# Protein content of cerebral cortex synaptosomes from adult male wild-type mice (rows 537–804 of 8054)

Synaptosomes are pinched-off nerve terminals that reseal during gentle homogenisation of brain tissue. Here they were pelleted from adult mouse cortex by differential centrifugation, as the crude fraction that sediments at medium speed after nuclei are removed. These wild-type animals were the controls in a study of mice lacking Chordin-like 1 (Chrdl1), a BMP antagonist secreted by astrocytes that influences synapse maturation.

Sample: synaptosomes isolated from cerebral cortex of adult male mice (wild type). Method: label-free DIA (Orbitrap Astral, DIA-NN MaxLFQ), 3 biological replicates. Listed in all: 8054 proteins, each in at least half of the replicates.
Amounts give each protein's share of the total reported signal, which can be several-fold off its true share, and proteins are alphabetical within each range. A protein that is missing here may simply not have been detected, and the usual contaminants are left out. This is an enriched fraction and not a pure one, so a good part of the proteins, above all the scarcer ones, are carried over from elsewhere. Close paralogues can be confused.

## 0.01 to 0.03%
gene,accession,protein name
Abhd10,Q6PE15,"Palmitoyl-protein thioesterase ABHD10, mitochondrial"
Abi1,Q8CBW3,Abl interactor 1
Abi2,P62484,Abl interactor 2
Abr,Q5SSL4,Active breakpoint cluster region-related protein
Acaa2,Q8BWT1,"3-ketoacyl-CoA thiolase, mitochondrial"
Acadl,P51174,"Long-chain specific acyl-CoA dehydrogenase, mitochondrial"
Acot13,Q9CQR4,Acyl-coenzyme A thioesterase 13
Acsl4,Q9QUJ7,Long-chain-fatty-acid--CoA ligase 4
Adam23,Q9R1V7,Disintegrin and metalloproteinase domain-containing protein 23
Adgrl2,Q8JZZ7,Adhesion G protein-coupled receptor L2
Ahsa1,Q8BK64,Activator of 90 kDa heat shock protein ATPase homolog 1
Ak4,Q9WUR9,"Adenylate kinase 4, mitochondrial"
Akap5,D3YVF0,A-kinase anchor protein 5
Akr1b1,P45376,Aldo-keto reductase family 1 member B1
ALB,ALB,
Alcam,Q61490,CD166 antigen
Aldh1l1,Q8R0Y6,Cytosolic 10-formyltetrahydrofolate dehydrogenase
Anks1b,Q8BIZ1,Ankyrin repeat and sterile alpha motif domain-containing protein 1B
Anxa5,P48036,Annexin A5
Apoo,Q9DCZ4,MICOS complex subunit Mic26
Arhgap1,Q5FWK3,Rho GTPase-activating protein 1
Arpc5l,Q9D898,Actin-related protein 2/3 complex subunit 5-like protein
Aspa,Q8R3P0,Aspartoacylase
Asrgl1,Q8C0M9,Isoaspartyl peptidase/L-asparaginase
Atp2b3,Atp2b3,
Atp8a1,P70704,Phospholipid-transporting ATPase IA
Baiap2,Q8BKX1,BAR/IMD domain-containing adapter protein 2
Basp1,Q91XV3,Brain acid soluble protein 1
Bcan,Q61361,Brevican core protein
Bphl,Q8R164,Serine hydrolase BPHL
Bpnt1,Q9Z0S1,"3'(2'),5'-bisphosphate nucleotidase 1"
Bsn,O88737,Protein bassoon
Cab39,Q06138,Calcium-binding protein 39
Cacna2d1,O08532,Voltage-dependent calcium channel subunit alpha-2/delta-1
Cadm1,Q8R5M8,Cell adhesion molecule 1
Camk2d,Q6PHZ2,Calcium/calmodulin-dependent protein kinase type II subunit delta
Camk2g,Q923T9,Calcium/calmodulin-dependent protein kinase type II subunit gamma
Cbr1,P48758,Carbonyl reductase [NADPH] 1
Cbr3,Q8K354,Carbonyl reductase [NADPH] 3
Cct2,P80314,T-complex protein 1 subunit beta
Cct3,P80318,T-complex protein 1 subunit gamma
Cct5,P80316,T-complex protein 1 subunit epsilon
Cct7,P80313,T-complex protein 1 subunit eta
Cct8,P42932,T-complex protein 1 subunit theta
Cd200,O54901,OX-2 membrane glycoprotein
Cdipt,Q8VDP6,CDP-diacylglycerol--inositol 3-phosphatidyltransferase
Cds2,Q99L43,Phosphatidate cytidylyltransferase 2
Cfl2,P45591,Cofilin-2
Chchd3,Q9CRB9,MICOS complex subunit Mic19
Clpp,O88696,"ATP-dependent Clp protease proteolytic subunit, mitochondrial"
Clybl,Q8R4N0,"Citramalyl-CoA lyase, mitochondrial"
Commd7,Q8BG94,COMM domain-containing protein 7
Cops2,P61202,COP9 signalosome complex subunit 2
Cotl1,Q9CQI6,Coactosin-like protein
Cox7a2,P48771,"Cytochrome c oxidase subunit 7A2, mitochondrial"
Cplx2,P84086,Complexin-2
Cpne6,Q9Z140,Copine-6
Cpq,Q9WVJ3,Carboxypeptidase Q
Cryab,P23927,Alpha-crystallin B chain
Cspg5,Q71M36,Chondroitin sulfate proteoglycan 5
Ctnna2,Q61301,Catenin alpha-2
Ctnnb1,Q02248,Catenin beta-1
Cyb5r1,Q9DB73,NADH-cytochrome b5 reductase 1
Dclk1,Q9JLM8,Serine/threonine-protein kinase DCLK1
Diras2,Q5PR73,GTP-binding protein Di-Ras2
Dlg1,Q811D0,Disks large homolog 1
Dmxl2,Q8BPN8,DmX-like protein 2
Dnaja1,P63037,DnaJ homolog subfamily A member 1
Dnajc6,Q80TZ3,Auxilin
Dnm3,Q8BZ98,Dynamin-3
Dpp10,Q6NXK7,Inactive dipeptidyl peptidase 10
Dpp9,Q8BVG4,Dipeptidyl peptidase 9
Dpysl3,Q62188,Dihydropyrimidinase-related protein 3
Dpysl4,O35098,Dihydropyrimidinase-related protein 4
Dpysl5,Q9EQF6,Dihydropyrimidinase-related protein 5
Dync1li1,Q8R1Q8,Cytoplasmic dynein 1 light intermediate chain 1
Eci1,P42125,"Enoyl-CoA delta isomerase 1, mitochondrial"
Eef1b,O70251,Elongation factor 1-beta
Ehd3,Q9QXY6,EH domain-containing protein 3
Eif4g1,Q6NZJ6,Eukaryotic translation initiation factor 4 gamma 1
Eif5a,P63242,Eukaryotic translation initiation factor 5A-1
Eloc,P83940,Elongin-C
Epn1,Q80VP1,Epsin-1
Etfa,Q99LC5,"Electron transfer flavoprotein subunit alpha, mitochondrial"
Etfb,Q9DCW4,Electron transfer flavoprotein subunit beta
Ezr,P26040,Ezrin
Fabp5,Q05816,Fatty acid-binding protein 5
Fam234a,Q8C0Z1,Protein FAM234A
Fasn,P19096,Fatty acid synthase
Fbxo42,Q6PDJ6,F-box only protein 42
Fis1,Q9CQ92,Mitochondrial fission 1 protein
Flot1,O08917,Flotillin-1
Flot2,Q60634,Flotillin-2
Gabra1,P62812,Gamma-aminobutyric acid receptor subunit alpha-1
Gdap1,O88741,Ganglioside-induced differentiation-associated protein 1
Gdap1l1,Q8VE33,Ganglioside-induced differentiation-associated protein 1-like 1
Glo1,Q9CPU0,Lactoylglutathione lyase
Glod4,Q9CPV4,Glyoxalase domain-containing protein 4
Gmfb,Q9CQI3,Glia maturation factor beta
Gnb5,P62881,Guanine nucleotide-binding protein subunit beta-5
Gng12,Q9DAS9,Guanine nucleotide-binding protein G(I)/G(S)/G(O) subunit gamma-12
Gpd1,P13707,"Glycerol-3-phosphate dehydrogenase [NAD(+)], cytoplasmic"
Gpr37l1,Q99JG2,G-protein coupled receptor 37-like 1
Gria2,P23819,Glutamate receptor 2
Gria3,Q9Z2W9,Glutamate receptor 3
Grm3,Q9QYS2,Metabotropic glutamate receptor 3
Hacd3,Q8K2C9,Very-long-chain (3R)-3-hydroxyacyl-CoA dehydratase 3
Hadha,Q8BMS1,"Trifunctional enzyme subunit alpha, mitochondrial"
Hadhb,Q99JY0,"Trifunctional enzyme subunit beta, mitochondrial"
Hapln1,Q9QUP5,Hyaluronan and proteoglycan link protein 1
Hdhd2,Q3UGR5,Haloacid dehalogenase-like hydrolase domain-containing protein 2
Hepacam,Q640R3,Hepatic and glial cell adhesion molecule
Hibadh,Q99L13,"3-hydroxyisobutyrate dehydrogenase, mitochondrial"
Hibch,Q8QZS1,"3-hydroxyisobutyryl-CoA hydrolase, mitochondrial"
Hnrnpk,P61979,Heterogeneous nuclear ribonucleoprotein K
Hprt1,P00493,Hypoxanthine-guanine phosphoribosyltransferase
Hras,Q61411,GTPase HRas
Hsd17b10,O08756,3-hydroxyacyl-CoA dehydrogenase type-2
Hspa4l,P48722,Heat shock 70 kDa protein 4L
Hspe1,Q64433,"10 kDa heat shock protein, mitochondrial"
Idh2,P54071,"Isocitrate dehydrogenase [NADP], mitochondrial"
Impa1,O55023,Inositol monophosphatase 1
Kcnab2,P62482,Voltage-gated potassium channel subunit beta-2
Kctd16,Q5DTY9,BTB/POZ domain-containing protein KCTD16
Kpnb1,P70168,Importin subunit beta-1
Lasp1,Q61792,LIM and SH3 domain protein 1
Letm1,Q9Z2I0,Mitochondrial proton/calcium exchanger protein
Lin7a,Q8JZS0,Protein lin-7 homolog A
Lrrtm4,Q80XG9,Leucine-rich repeat transmembrane neuronal protein 4
Lxn,P70202,Latexin
Map1b,P14873,Microtubule-associated protein 1B
Map1lc3b,Q9CQV6,Microtubule-associated protein 1 light chain 3 beta
Mapre1,Q61166,Microtubule-associated protein RP/EB family member 1
Marcks,P26645,Myristoylated alanine-rich C-kinase substrate
Mgll,O35678,Monoglyceride lipase
Mobp,Q9D2P8,Myelin-associated oligodendrocyte basic protein
Mocs3,A2BDX3,Adenylyltransferase and sulfurtransferase MOCS3
Mpp2,Q9WV34,MAGUK p55 subfamily member 2
Mpp3,O88910,MAGUK p55 subfamily member 3
Mt-Cyb,P00158,Cytochrome b
Mtarc2,Q922Q1,Mitochondrial amidoxime reducing component 2
Mtch1,Q791T5,Mitochondrial carrier homolog 1
Mtcl3,Q6NZL0,Microtubule cross-linking factor 3
Mtpn,P62774,Myotrophin
Myh10,Q61879,Myosin-10
Nap1l1,P28656,Nucleosome assembly protein 1-like 1
Nap1l4,Q78ZA7,Nucleosome assembly protein 1-like 4
Napa,Q9DB05,Alpha-soluble NSF attachment protein
Naxe,Q8K4Z3,NAD(P)H-hydrate epimerase
Ncam2,O35136,Neural cell adhesion molecule 2
Ncan,P55066,Neurocan core protein
Nceh1,Q8BLF1,Neutral cholesterol ester hydrolase 1
Ndrg3,Q9QYF9,Protein NDRG3
Ndufa2,Q9CQ75,NADH dehydrogenase [ubiquinone] 1 alpha subcomplex subunit 2
Ndufa7,Q9Z1P6,NADH dehydrogenase [ubiquinone] 1 alpha subcomplex subunit 7
Ndufb6,Q3UIU2,NADH dehydrogenase [ubiquinone] 1 beta subcomplex subunit 6
Ndufb9,Q9CQJ8,NADH dehydrogenase [ubiquinone] 1 beta subcomplex subunit 9
Ndufs5,Q99LY9,NADH dehydrogenase [ubiquinone] iron-sulfur protein 5
Necap1,Q9CR95,Adaptin ear-binding coat-associated protein 1
Nefh,P19246,Neurofilament heavy polypeptide
Nherf1,P70441,Na(+)/H(+) exchange regulatory cofactor NHE-RF1
Nlgn2,Q69ZK9,Neuroligin-2
Nmd3,Q99L48,60S ribosomal export protein NMD3
Npepps,Q11011,Puromycin-sensitive aminopeptidase
Nrxn2,Nrxn2,
Oat,P29758,"Ornithine aminotransferase, mitochondrial"
Ola1,Q9CZ30,Obg-like ATPase 1
Oxr1,Q4KMM3,Oxidation resistance protein 1
P4hb,P09103,Protein disulfide-isomerase
Pabpc1,P29341,Polyadenylate-binding protein 1
Pacs1,Q8K212,Phosphofurin acidic cluster sorting protein 1
Pak1,O88643,Serine/threonine-protein kinase PAK 1
Pcbp1,P60335,Poly(rC)-binding protein 1
Pcbp2,Q61990,Poly(rC)-binding protein 2
Pdcd6ip,Q9WU78,Programmed cell death 6-interacting protein
Pdhx,Q8BKZ9,"Pyruvate dehydrogenase protein X component, mitochondrial"
Pdia6,Q922R8,Protein disulfide-isomerase A6
Pdxp,P60487,Chronophin
Pgrmc1,O55022,Membrane-associated progesterone receptor component 1
Pin1,Q9QUR7,Peptidyl-prolyl cis-trans isomerase NIMA-interacting 1
Pip5k1c,O70161,Phosphatidylinositol 4-phosphate 5-kinase type-1 gamma
Pld3,O35405,5'-3' exonuclease PLD3
Plec,Q9QXS1,Plectin
Plekha5,Plekha5,
Plpp3,Q99JY8,Phospholipid phosphatase 3
Plxna1,P70206,Plexin-A1
Ppib,P24369,Peptidyl-prolyl cis-trans isomerase B
Ppp2r2a,Q6P1F6,Serine/threonine-protein phosphatase 2A 55 kDa regulatory subunit B alpha isoform
Ppp2r5d,Ppp2r5d,
Ppp2r5e,Q61151,Serine/threonine-protein phosphatase 2A 56 kDa regulatory subunit epsilon isoform
Ppp3cb,P48453,Serine/threonine-protein phosphatase 2B catalytic subunit beta isoform
Prkar1a,Q9DBC7,cAMP-dependent protein kinase type I-alpha regulatory subunit
Prkar2a,P12367,cAMP-dependent protein kinase type II-alpha regulatory subunit
Prps2,Q9CS42,Ribose-phosphate pyrophosphokinase 2
Psat1,Q99K85,Phosphoserine aminotransferase
Psma1,Q9R1P4,Proteasome subunit alpha type-1
Psma5,Q9Z2U1,Proteasome subunit alpha type-5
Psma6,Q9QUM9,Proteasome subunit alpha type-6
Psma7,Q9Z2U0,Proteasome subunit alpha type-7
Pygm,Q9WUB3,"Glycogen phosphorylase, muscle form"
Rab11fip2,G3XA57,Rab11 family-interacting protein 2
Rab1b,Q9D1G1,Ras-related protein Rab-1B
Rab35,Q6PHN9,Ras-related protein Rab-35
Rab3b,Q9CZT8,Ras-related protein Rab-3B
Rab5a,Q9CQD1,Ras-related protein Rab-5A
Rab6b,P61294,Ras-related protein Rab-6B
Rap2b,P61226,Ras-related protein Rap-2b
Rasgrf2,P70392,Ras-specific guanine nucleotide-releasing factor 2
Rgs6,Q9Z2H2,Regulator of G-protein signaling 6
Rgs7,O54829,Regulator of G-protein signaling 7
Rhob,P62746,Rho-related GTP-binding protein RhoB
Rmdn3,Q3UJU9,Regulator of microtubule dynamics protein 3
Rpap3,Q9D706,RNA polymerase II-associated protein 3
Rpl10a,P53026,Large ribosomal subunit protein uL1
Rpl13a,P19253,Large ribosomal subunit protein uL13
Rpl14,Q9CR57,Large ribosomal subunit protein eL14
Rpl18,P35980,Large ribosomal subunit protein eL18
Rpl21,O09167,Large ribosomal subunit protein eL21
Rpl23a,P62751,Large ribosomal subunit protein uL23
Rpl27a,P14115,Large ribosomal subunit protein uL15
Rpl29,P47915,Large ribosomal subunit protein eL29
Rpl6,P47911,Large ribosomal subunit protein eL6
Rpl7,P14148,Large ribosomal subunit protein uL30
Rpl7a,P12970,Large ribosomal subunit protein eL8
Rpl8,P62918,Large ribosomal subunit protein uL2
Rps13,P62301,Small ribosomal subunit protein uS15
Rps15,P62843,Small ribosomal subunit protein uS19
Rps16,P14131,Small ribosomal subunit protein uS9
Rps2,P25444,Small ribosomal subunit protein uS5
Rps20,P60867,Small ribosomal subunit protein uS10
Rps24,P62849,Small ribosomal subunit protein eS24
Rps25,P62852,Small ribosomal subunit protein eS25
Rps3,P62908,Small ribosomal subunit protein uS3
Rps4x,P62702,Small ribosomal subunit protein eS4
Rps8,P62242,Small ribosomal subunit protein eS8
Rps9,Q6ZWN5,Small ribosomal subunit protein uS4
Rpsa,P14206,Small ribosomal subunit protein uS2
Sacm1l,Q9EP69,Phosphatidylinositol-3-phosphatase SAC1
Samm50,Q8BGH2,Sorting and assembly machinery component 50 homolog
Scrn1,Q9CZC8,Secernin-1
Sdhc,Q9CZB0,"Succinate dehydrogenase cytochrome b560 subunit, mitochondrial"
Sfxn1,Q99JR1,Sideroflexin-1
Sh3glb2,Q8R3V5,Endophilin-B2
Sirt3,Q8R104,NAD-dependent protein deacetylase sirtuin-3
Skp1,Q9WTX5,S-phase kinase-associated protein 1
Slc1a4,O35874,Neutral amino acid transporter A
Slc24a2,Q8BUN9,Sodium/potassium/calcium exchanger 2
Slc30a3,P97441,Probable proton-coupled zinc antiporter SLC30A3
Slc32a1,O35633,Vesicular inhibitory amino acid transporter
Slc8a1,P70414,Sodium/calcium exchanger 1
Snap47,Q8R570,Synaptosomal-associated protein 47
Sncg,Q9Z0F7,Gamma-synuclein
Stmn1,P54227,Stathmin
Tmod2,Q9JKK7,Tropomodulin-2
Tom1l2,Q5SRX1,TOM1-like protein 2
Tpm1,P58771,Tropomyosin alpha-1 chain
Tpm3,P21107,Tropomyosin alpha-3 chain
Tpt1,P63028,Translationally-controlled tumor protein
Trappc10,Q3TLI0,Trafficking protein particle complex subunit 10
Tst,P52196,Thiosulfate sulfurtransferase
Ube2d2,P62838,Ubiquitin-conjugating enzyme E2 D2
Ube2l3,P68037,Ubiquitin-conjugating enzyme E2 L3
Ubxn6,Q99PL6,UBX domain-containing protein 6
Uqcrb,Q9D855,Cytochrome b-c1 complex subunit 7
Usp14,Q9JMA1,Ubiquitin carboxyl-terminal hydrolase 14
Usp5,P56399,Ubiquitin carboxyl-terminal hydrolase 5
Vps35,Q9EQH3,Vacuolar protein sorting-associated protein 35
Wdr7,Q920I9,WD repeat-containing protein 7